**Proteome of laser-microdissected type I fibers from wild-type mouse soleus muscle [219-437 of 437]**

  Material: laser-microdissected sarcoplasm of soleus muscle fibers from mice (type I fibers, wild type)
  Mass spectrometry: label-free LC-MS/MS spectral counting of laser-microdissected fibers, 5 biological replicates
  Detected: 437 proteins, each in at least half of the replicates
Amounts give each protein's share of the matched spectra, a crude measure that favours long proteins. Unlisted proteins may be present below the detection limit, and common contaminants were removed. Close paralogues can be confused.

Col1a1 (Collagen alpha-1(I) chain) [P11087]: 0.043%; Rpl7a (Large ribosomal subunit protein eL8) [P12970]: 0.043%; Rps27a (Ubiquitin-ribosomal protein eS31 fusion protein) [P62983]: 0.043%; Rps13 (Small ribosomal subunit protein uS15) [P62301]: 0.043%; Ndufs5 (NADH dehydrogenase [ubiquinone] iron-sulfur protein 5) [Q99LY9]: 0.041%; Rplp2 (Large ribosomal subunit protein P2) [P99027]: 0.041%; Rps3 (Small ribosomal subunit protein uS3) [P62908]: 0.04%; Micos13 (MICOS complex subunit MIC13) [Q8R404]: 0.04%; Col4a2 (Collagen alpha-2(IV) chain) [P08122]: 0.04%; Cyb5r1 (NADH-cytochrome b5 reductase 1) [Q9DB73]: 0.039%; Rpl10a (Large ribosomal subunit protein uL1) [P53026]: 0.039%, detected in 4 of 5; Acadm (Medium-chain specific acyl-CoA dehydrogenase, mitochondrial) [P45952]: 0.039%; Rps9 (Small ribosomal subunit protein uS4) [Q6ZWN5]: 0.039%; Idh3a (Isocitrate dehydrogenase [NAD] subunit alpha, mitochondrial) [Q9D6R2]: 0.039%; Prxl2a (Peroxiredoxin-like 2A) [Q9CYH2]: 0.039%; Cox7a1 (Cytochrome c oxidase subunit 7A1, mitochondrial) [P56392]: 0.039%; Col1a2 (Collagen alpha-2(I) chain) [Q01149]: 0.039%; Timm50 (Mitochondrial import inner membrane translocase subunit TIM50) [Q9D880]: 0.039%; Cox6b1 (Cytochrome c oxidase subunit 6B1) [P56391]: 0.039%, detected in 4 of 5; Vapb (Vesicle-associated membrane protein-associated protein B) [Q9QY76]: 0.039%; Pcca (Propionyl-CoA carboxylase alpha chain, mitochondrial) [Q91ZA3]: 0.039%; Npepps (Puromycin-sensitive aminopeptidase) [Q11011]: 0.038%; Rpl7 (Large ribosomal subunit protein uL30) [P14148]: 0.037%; Lnpk (Endoplasmic reticulum junction formation protein lunapark) [Q7TQ95]: 0.037%; Hspb6 (Heat shock protein beta-6) [Q5EBG6]: 0.037%; Cacna1s (Voltage-dependent L-type calcium channel subunit alpha-1S) [Q02789]: 0.037%; Mpc2 (Mitochondrial pyruvate carrier 2) [Q9D023]: 0.036%.
Acadl (Long-chain specific acyl-CoA dehydrogenase, mitochondrial) [P51174]: 0.036%; Wfs1 (Wolframin) [P56695]: 0.036%; Hspb1 (Heat shock protein beta-1) [P14602]: 0.035%; Eef2 (Elongation factor 2) [P58252]: 0.035%; Rpl14 (Large ribosomal subunit protein eL14) [Q9CR57]: 0.035%; Pacsin3 (Protein kinase C and casein kinase II substrate protein 3) [Q99JB8]: 0.034%; Fis1 (Mitochondrial fission 1 protein) [Q9CQ92]: 0.034%; Rps2 (Small ribosomal subunit protein uS5) [P25444]: 0.034%; Slc27a1 (Long-chain fatty acid transport protein 1) [Q60714]: 0.034%; Prelp (Prolargin) [Q9JK53]: 0.034%, detected in 4 of 5; Letm1 (Mitochondrial proton/calcium exchanger protein) [Q9Z2I0]: 0.034%; Slc25a20 (Mitochondrial carnitine/acylcarnitine carrier protein) [Q9Z2Z6]: 0.034%; Tmed10 (Transmembrane emp24 domain-containing protein 10) [Q9D1D4]: 0.033%, detected in 4 of 5; Rpl13a (Large ribosomal subunit protein uL13) [P19253]: 0.033%; Cox6c (Cytochrome c oxidase subunit 6C) [Q9CPQ1]: 0.031%; Ndufb11 (NADH dehydrogenase [ubiquinone] 1 beta subcomplex subunit 11, mitochondrial) [O09111]: 0.031%; Eef1a1 (Elongation factor 1-alpha 1) [P10126]: 0.031%; Myh13 (Myosin, heavy polypeptide 13, skeletal muscle) [B1AR69]: 0.031%; Rpl6 (Large ribosomal subunit protein eL6) [P47911]: 0.031%; Hba (Hemoglobin subunit alpha) [P01942]: 0.031%; Ndufb1 (NADH dehydrogenase [ubiquinone] 1 beta subcomplex subunit 1) [P0DN34]: 0.031%; Jph2 (Junctophilin-2) [Q9ET78]: 0.03%; Tuba8 (Tubulin alpha-8 chain) [Q9JJZ2]: 0.03%; Idh3g (Isocitrate dehydrogenase [NAD] subunit gamma 1, mitochondrial) [P70404]: 0.03%; Tmod1 (Tropomodulin-1) [P49813]: 0.03%; Hspa1a (Heat shock 70 kDa protein 1A) [Q61696]: 0.03%; Mtx1 (Metaxin-1) [P47802]: 0.03%.
Uqcrq (Cytochrome b-c1 complex subunit 8) [Q9CQ69]: 0.03%; H1-4 (Histone H1.4) [P43274]: 0.03%; Hk2 (Hexokinase-2) [O08528]: 0.03%; Sucla2 (Succinate--CoA ligase [ADP-forming] subunit beta, mitochondrial) [Q9Z2I9]: 0.03%, detected in 4 of 5; Agpat3 (1-acyl-sn-glycerol-3-phosphate acyltransferase gamma) [Q9D517]: 0.029%; Ca3 (Carbonic anhydrase 3) [P16015]: 0.029%; Bag3 (BAG family molecular chaperone regulator 3) [Q9JLV1]: 0.027%; Rps16 (Small ribosomal subunit protein uS9) [P14131]: 0.027%; Fxr1 (RNA-binding protein FXR1) [Q61584]: 0.027%, detected in 4 of 5; Pdlim7 (PDZ and LIM domain protein 7) [Q3TJD7]: 0.027%; Xirp1 (Xin actin-binding repeat-containing protein 1) [O70373]: 0.027%, detected in 4 of 5; Ndufab1 (Acyl carrier protein, mitochondrial) [Q9CR21]: 0.027%; Atp5mk (ATP synthase F(0) complex subunit k, mitochondrial) [Q78IK2]: 0.027%; Bsg (Basigin) [P18572]: 0.027%; Rps11 (Small ribosomal subunit protein uS17) [P62281]: 0.027%; Rpl17 (Large ribosomal subunit protein uL22) [Q9CPR4]: 0.027%; Canx (Calnexin) [P35564]: 0.027%; Cox7a2 (Cytochrome c oxidase subunit 7A2, mitochondrial) [P48771]: 0.027%; Dnaja2 (DnaJ homolog subfamily A member 2) [Q9QYJ0]: 0.027%; Ephx1 (Epoxide hydrolase 1) [Q9D379]: 0.026%; Mtarc2 (Mitochondrial amidoxime reducing component 2) [Q922Q1]: 0.026%; Dnaja3 (DnaJ homolog subfamily A member 3, mitochondrial) [Q99M87]: 0.026%; Ndufa11 (NADH dehydrogenase [ubiquinone] 1 alpha subcomplex subunit 11) [Q9D8B4]: 0.026%; Ndufa2 (NADH dehydrogenase [ubiquinone] 1 alpha subcomplex subunit 2) [Q9CQ75]: 0.026%; Mgst3 (Glutathione S-transferase 3, mitochondrial) [Q9CPU4]: 0.026%; Myl12a (Myosin, light chain 12A, regulatory, non-sarcomeric) [Q6ZWQ9]: 0.026%; Mtatp8 (ATP synthase F(0) complex subunit 8) [P03930]: 0.026%.
Calm1 (Calmodulin-1) [P0DP26]: 0.026%; Ndufa7 (NADH dehydrogenase [ubiquinone] 1 alpha subcomplex subunit 7) [Q9Z1P6]: 0.026%; Rps4x (Small ribosomal subunit protein eS4) [P62702]: 0.026%; Sfn (14-3-3 protein sigma) [O70456]: 0.026%; Vapa (Vesicle-associated membrane protein-associated protein A) [Q9WV55]: 0.026%; Myo18a (Unconventional myosin-XVIIIa) [Q9JMH9]: 0.026%, detected in 4 of 5; Mtx2 (Metaxin-2) [O88441]: 0.026%; Cav1 (Caveolin-1) [P49817]: 0.026%; Fmod (Fibromodulin) [P50608]: 0.026%, detected in 4 of 5; Pbxip1 (Pre-B-cell leukemia transcription factor-interacting protein 1) [Q3TVI8]: 0.026%; Unc45b (Protein unc-45 homolog B) [Q8CGY6]: 0.026%, detected in 4 of 5; Myh9 (Myosin-9) [Q8VDD5]: 0.025%; Etfa (Electron transfer flavoprotein subunit alpha, mitochondrial) [Q99LC5]: 0.025%; Stim1 (Stromal interaction molecule 1) [P70302]: 0.025%; Dhrs7c (Dehydrogenase/reductase SDR family member 7C) [Q8CHS7]: 0.025%; Rpl8 (Large ribosomal subunit protein uL2) [P62918]: 0.025%; Camk2a (Calcium/calmodulin-dependent protein kinase type II subunit alpha) [P11798]: 0.025%; Psmd2 (26S proteasome non-ATPase regulatory subunit 2) [Q8VDM4]: 0.023%, detected in 4 of 5; Eef1a2 (Elongation factor 1-alpha 2) [P62631]: 0.023%; Mdh1 (Malate dehydrogenase, cytoplasmic) [P14152]: 0.022%; Rab11b (Ras-related protein Rab-11B) [P46638]: 0.022%; Hspa9 (Stress-70 protein, mitochondrial) [P38647]: 0.022%; Rps5 (Small ribosomal subunit protein uS7) [P97461]: 0.022%, detected in 4 of 5; Nceh1 (Neutral cholesterol ester hydrolase 1) [Q8BLF1]: 0.022%, detected in 4 of 5; Cdh13 (Cadherin-13) [Q9WTR5]: 0.022%, detected in 4 of 5; Rpl3l (Large ribosomal subunit protein uL3-like) [E9PWZ3]: 0.022%; Eci1 (Enoyl-CoA delta isomerase 1, mitochondrial) [P42125]: 0.022%.
Bin1 (Myc box-dependent-interacting protein 1) [O08539]: 0.022%; Banf1 (Barrier-to-autointegration factor) [O54962]: 0.021%; Prdx2 (Peroxiredoxin-2) [Q61171]: 0.021%, detected in 4 of 5; Ldha (L-lactate dehydrogenase A chain) [P06151]: 0.021%; Aifm1 (Apoptosis-inducing factor 1, mitochondrial) [Q9Z0X1]: 0.021%; Macroh2a1 (Core histone macro-H2A.1) [Q9QZQ8]: 0.021%; Dnaja4 (DnaJ homolog subfamily A member 4) [Q9JMC3]: 0.021%; C1qbp (Complement component 1 Q subcomponent-binding protein, mitochondrial) [O35658]: 0.021%; Trdn (Triadin) [E9Q9K5]: 0.021%; Rpl15 (Large ribosomal subunit protein eL15) [Q9CZM2]: 0.021%; Actc1 (Actin, alpha cardiac muscle 1) [P68033]: 0.021%, detected in 4 of 5; Rps3a (Small ribosomal subunit protein eS1) [P97351]: 0.021%, detected in 4 of 5; Myh10 (Myosin-10) [Q61879]: 0.021%, detected in 3 of 5; Lmod3 (Leiomodin-3) [E9QA62]: 0.021%, detected in 4 of 5; Ppp1r12b (Protein phosphatase 1 regulatory subunit 12B) [Q8BG95]: 0.021%, detected in 4 of 5; Sgca (Alpha-sarcoglycan) [P82350]: 0.018%; Pccb (Propionyl-CoA carboxylase beta chain, mitochondrial) [Q99MN9]: 0.018%, detected in 4 of 5; Ndufa3 (NADH dehydrogenase [ubiquinone] 1 alpha subcomplex subunit 3) [Q9CQ91]: 0.018%; Lmnb1 (Lamin-B1) [P14733]: 0.018%; Atl2 (Atlastin-2) [Q6PA06]: 0.018%; Psmc1 (26S proteasome regulatory subunit 4) [P62192]: 0.018%; H1-5 (Histone H1.5) [P43276]: 0.018%, detected in 4 of 5; Rab1a (Ras-related protein Rab-1A) [P62821]: 0.018%; Tuba1b (Tubulin alpha-1B chain) [P05213]: 0.018%; Rpl27a (Large ribosomal subunit protein uL15) [P14115]: 0.018%; Prdx1 (Peroxiredoxin-1) [P35700]: 0.018%, detected in 4 of 5; Rap1a (Ras-related protein Rap-1A) [P62835]: 0.018%.
Mfap5 (Microfibrillar-associated protein 5) [Q9QZJ6]: 0.018%; Bgn (Biglycan) [P28653]: 0.018%; Mtnd5 (NADH-ubiquinone oxidoreductase chain 5) [P03921]: 0.018%; Tufm (Elongation factor Tu, mitochondrial) [Q8BFR5]: 0.017%, detected in 4 of 5; Dbt (Lipoamide acyltransferase component of branched-chain alpha-keto acid dehydrogenase complex, mitochondrial) [P53395]: 0.017%; Rpn2 (Dolichyl-diphosphooligosaccharide--protein glycosyltransferase subunit 2) [Q9DBG6]: 0.017%, detected in 4 of 5; Dld (Dihydrolipoyl dehydrogenase, mitochondrial) [O08749]: 0.017%; Rpl13 (Large ribosomal subunit protein eL13) [P47963]: 0.017%; Atad1 (Outer mitochondrial transmembrane helix translocase) [Q9D5T0]: 0.017%; Speg (Striated muscle-specific serine/threonine-protein kinase) [Q62407]: 0.017%; Apobec2 (C->U-editing enzyme APOBEC-2) [Q9WV35]: 0.017%, detected in 3 of 5; Fabp3 (Fatty acid-binding protein, heart) [P11404]: 0.017%, detected in 4 of 5; LC (MAb 110 light chain) [A0A0F7R5U8]: 0.017%, detected in 4 of 5; Mgst1 (Microsomal glutathione S-transferase 1) [Q91VS7]: 0.017%, detected in 3 of 5; Rps18 (Small ribosomal subunit protein uS13) [P62270]: 0.014%; Rpl24 (Large ribosomal subunit protein eL24) [Q8BP67]: 0.014%; Fam162a (Protein FAM162A) [Q9D6U8]: 0.014%, detected in 4 of 5; Sgcg (Gamma-sarcoglycan) [P82348]: 0.014%, detected in 4 of 5; Rps26 (Small ribosomal subunit protein eS26) [P62855]: 0.014%; Ndufb2 (NADH dehydrogenase [ubiquinone] 1 beta subcomplex subunit 2, mitochondrial) [Q9CPU2]: 0.014%; Cyb5r3 (NADH-cytochrome b5 reductase 3) [Q9DCN2]: 0.014%; Myoz3 (Myozenin-3) [Q8R4E4]: 0.014%; Rps23 (Small ribosomal subunit protein uS12) [P62267]: 0.014%, detected in 4 of 5; Rpl10 (Large ribosomal subunit protein uL16) [Q6ZWV3]: 0.014%, detected in 4 of 5; Aspn (Asporin) [Q99MQ4]: 0.013%, detected in 4 of 5; Abcb7 (Iron-sulfur clusters transporter ABCB7, mitochondrial) [Q61102]: 0.013%, detected in 4 of 5; Tubb5 (Tubulin beta-5 chain) [P99024]: 0.013%, detected in 3 of 5.
Rps10 (Small ribosomal subunit protein eS10) [P63325]: 0.013%, detected in 4 of 5; Ywhae (14-3-3 protein epsilon) [P62259]: 0.013%, detected in 4 of 5; H1-0 (Histone H1.0) [P10922]: 0.013%; Vim (Vimentin) [P20152]: 0.013%; Tmem65 (Transmembrane protein 65) [Q4VAE3]: 0.013%; Rab10 (Ras-related protein Rab-10) [P61027]: 0.013%; Mtnd1 (NADH-ubiquinone oxidoreductase chain 1) [P03888]: 0.013%; Uqcrh (Cytochrome b-c1 complex subunit 6, mitochondrial) [P99028]: 0.013%; Bag2 (BAG family molecular chaperone regulator 2) [Q91YN9]: 0.013%; Ndufv3 (NADH dehydrogenase [ubiquinone] flavoprotein 3, mitochondrial) [Q8BK30]: 0.013%; Rps7 (Small ribosomal subunit protein eS7) [P62082]: 0.013%; Cisd2 (CDGSH iron-sulfur domain-containing protein 2) [Q9CQB5]: 0.013%; Chchd2 (Coiled-coil-helix-coiled-coil-helix domain-containing protein 2) [Q9D1L0]: 0.013%, detected in 4 of 5; Sgcd (Delta-sarcoglycan) [P82347]: 0.013%, detected in 4 of 5; Mcu (Calcium uniporter protein, mitochondrial) [Q3UMR5]: 0.013%, detected in 4 of 5; Psmc4 (26S proteasome regulatory subunit 6B) [P54775]: 0.013%, detected in 4 of 5; Psmd1 (26S proteasome non-ATPase regulatory subunit 1) [Q3TXS7]: 0.013%, detected in 4 of 5; Zfhx4 (Zinc finger homeobox protein 4) [Q9JJN2]: 0.013%, detected in 4 of 5; Psmc5 (26S proteasome regulatory subunit 8) [P62196]: 0.013%, detected in 4 of 5; Tmem126a (Transmembrane protein 126A) [Q9D8Y1]: 0.012%, detected in 4 of 5; Tomm40 (Mitochondrial import receptor subunit TOM40 homolog) [Q9QYA2]: 0.012%, detected in 4 of 5; Hspb8 (Heat shock protein beta-8) [Q9JK92]: 0.012%, detected in 4 of 5; Afg3l2 (Mitochondrial inner membrane m-AAA protease component AFG3L2) [Q8JZQ2]: 0.012%, detected in 4 of 5; Cfl2 (Cofilin-2) [P45591]: 0.012%, detected in 3 of 5; Cct3 (T-complex protein 1 subunit gamma) [P80318]: 0.0089%, detected in 3 of 5; Actn1 (Alpha-actinin-1) [Q7TPR4]: 0.0089%, detected in 3 of 5; Ywhag (14-3-3 protein gamma) [P61982]: 0.0089%, detected in 3 of 5.
Atad3a (ATPase family AAA domain-containing protein 3A) [Q925I1]: 0.0089%, detected in 3 of 5; Cavin4 (Caveolae-associated protein 4) [A2AMM0]: 0.0088%, detected in 3 of 5; Sod2 (Superoxide dismutase [Mn], mitochondrial) [P09671]: 0.0088%, detected in 3 of 5; Apoa1 (Apolipoprotein A-I) [Q00623]: 0.0088%, detected in 3 of 5; Cs (Citrate synthase, mitochondrial) [Q9CZU6]: 0.0088%, detected in 3 of 5; Vcl (Vinculin) [Q64727]: 0.0088%, detected in 3 of 5; Naca (Nascent polypeptide-associated complex subunit alpha, muscle-specific form) [P70670]: 0.0084%, detected in 3 of 5; Pgam2 (Phosphoglycerate mutase 2) [O70250]: 0.0084%, detected in 3 of 5; Jup (Junction plakoglobin) [Q02257]: 0.0084%, detected in 3 of 5; Rhoa (Transforming protein RhoA) [Q9QUI0]: 0.0084%, detected in 3 of 5; Rpn1 (Dolichyl-diphosphooligosaccharide--protein glycosyltransferase subunit 1) [Q91YQ5]: 0.0084%, detected in 3 of 5; Ptrh2 (Peptidyl-tRNA hydrolase 2, mitochondrial) [Q8R2Y8]: 0.0084%, detected in 3 of 5; Atp5f1d (ATP synthase F(1) complex subunit delta, mitochondrial) [Q9D3D9]: 0.0084%, detected in 3 of 5; Lmo7 (LIM domain only 7) [A0AAQ4VMW3]: 0.0083%, detected in 3 of 5; Cacnb1 (Voltage-dependent L-type calcium channel subunit beta-1) [Q8R3Z5]: 0.0083%, detected in 3 of 5; Hspa5 (Endoplasmic reticulum chaperone BiP) [P20029]: 0.0083%, detected in 3 of 5; Mpz (Myelin protein P0) [P27573]: 0.0083%, detected in 3 of 5; Pam16 (Mitochondrial import inner membrane translocase subunit TIM16) [Q9CQV1]: 0.0083%, detected in 3 of 5; Alb (Albumin) [P07724]: 0.0083%, detected in 3 of 5; Coq6 (Ubiquinone biosynthesis monooxygenase COQ6, mitochondrial) [Q8R1S0]: 0.0083%, detected in 3 of 5; Arg1 (Arginase-1) [Q61176]: 0.0083%, detected in 3 of 5; Mtnd4 (NADH-ubiquinone oxidoreductase chain 4) [P03911]: 0.0083%, detected in 3 of 5; Slc16a1 (Monocarboxylate transporter 1) [P53986]: 0.0083%, detected in 3 of 5; Rps14 (Small ribosomal subunit protein uS11) [P62264]: 0.0083%, detected in 3 of 5; Suclg1 (Succinate--CoA ligase [ADP/GDP-forming] subunit alpha, mitochondrial) [Q9WUM5]: 0.0083%, detected in 3 of 5; Aqp1 (Aquaporin-1) [Q02013]: 0.0083%, detected in 3 of 5; Psmc3 (26S proteasome regulatory subunit 6A) [O88685]: 0.0083%, detected in 3 of 5.
Cenpf (LEK1) [Q155P7]: 0.0083%, detected in 3 of 5; Rpl31 (Large ribosomal subunit protein eL31) [P62900]: 0.0083%, detected in 3 of 5; Dsp (Desmoplakin) [E9Q557]: 0.0083%, detected in 3 of 5.